Caenorhabditis elegans clec-266 – C-type lectin domain-containing protein [H2KZ06]

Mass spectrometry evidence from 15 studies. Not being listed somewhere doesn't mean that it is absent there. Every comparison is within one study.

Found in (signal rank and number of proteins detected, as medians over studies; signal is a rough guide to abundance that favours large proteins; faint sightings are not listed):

- embryo  #200 of 1900 (1 study)
- whole organism  #1600 of 4300 (4 studies, 950 to 2200)
- whole animal  #1500 of 2200 (1 study)
- whole body  #2400 of 4700 (3 studies, 1100 to 2600)

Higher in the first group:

- insoluble protein aggregates from Caenorhabditis elegans; day 6 vs day 0, wild type: 32x (n=3)
- whole Caenorhabditis elegans worms; ufd-3 mutant vs wild type: 7.8x (n=3)
- insoluble fraction of lysate from non-synchronized hsp-17 deletion Caenorhabditis elegans heated at 37 °C; added Sip1 vs no added chaperone: 2.5x (n=4)
- whole adult C. elegans worms; day 5 vs day 1 of adulthood, wild type: 2.9x (n=4)
- whole adult C. elegans worms; day 15 vs day 1 of adulthood, wild type: 2.9x (n=4)
- whole adult C. elegans worms; daf-2(e1370) vs wild type, both at day 15 of adulthood: 2.9x (n=4)
- whole adult Caenorhabditis elegans worms fed E. coli HT115; adult day 12 vs adult day 2, both control RNAi: 32x (n=5)
- whole wild-type Caenorhabditis elegans worms grown on E. coli; metformin (100 mM) vs untreated, in wild-type worms: 2.2x (n=3)
- 1-day-old adult Caenorhabditis elegans sek-1 mutant worms; cisplatin (300 ug/ml, 6 h) vs untreated, in sek-1 mutants: 4.1x (n=4)

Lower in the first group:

- soluble fraction of lysate from non-synchronized hsp-17 deletion Caenorhabditis elegans heated at 37 °C; added Sip1 vs no added chaperone: 1.8x (n=4)
- whole adult Caenorhabditis elegans worms fed E. coli HT115; tif-1A RNAi vs control RNAi at adult day 12: 2.2x (n=5)
- young adult Caenorhabditis elegans worms; vhl-1(ok161) mutant vs wild type: 5x (n=3)
- whole 4-day-old adult Caenorhabditis elegans EG1285 unc-47p::GFP GABAergic reporter worms; 200 µg/mL silica nanoparticles vs water mock control: 2.6x (n=6)

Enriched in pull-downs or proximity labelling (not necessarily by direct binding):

- immunoprecipitates from embryonic extract of Caenorhabditis elegans expressing GFP-tagged SNA-1; GFP-SNA-1 anti-GFP pull-down vs control beads: quantified only in SNA-1 pull-down (n=3)